Drosophila melanogaster Carnitine O-octanoyltransferase, isoform A (CROT) [Q9VB02]

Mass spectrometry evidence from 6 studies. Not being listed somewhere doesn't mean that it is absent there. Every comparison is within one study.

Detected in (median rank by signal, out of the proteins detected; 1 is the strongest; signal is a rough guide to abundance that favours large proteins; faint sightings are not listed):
  flight muscle | rank 730 of 2200 (1 study)
  midgut | rank 740 of 1900 (2 studies, 590 to 900)
  prepupa | rank 2500 of 6900 (1 study)
  larva | rank 2300 of 5100 (2 studies, 2200 to 2300)

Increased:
  POLγ exonuclease-deficient mtDNA mutator vs tamas wild-type control — fat body of third instar Drosophila melanogaster larvae — 6.2-fold (n=4)

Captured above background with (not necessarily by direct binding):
  ER BirA*G3-ER vs cytosolic V5-TurboID labeling — NeutrAvidin pull-downs of biotinylated proteins from fat body of Drosophila melanogaster larvae 6 h after wing imaginal disc ablation — 3.9-fold (n=3)
  Golgi Mgat2-TurboID vs cytosolic V5-TurboID labeling — NeutrAvidin pull-downs of biotinylated proteins from fat body of Drosophila melanogaster larvae 0 h after wing imaginal disc ablation — 2.9-fold (n=3)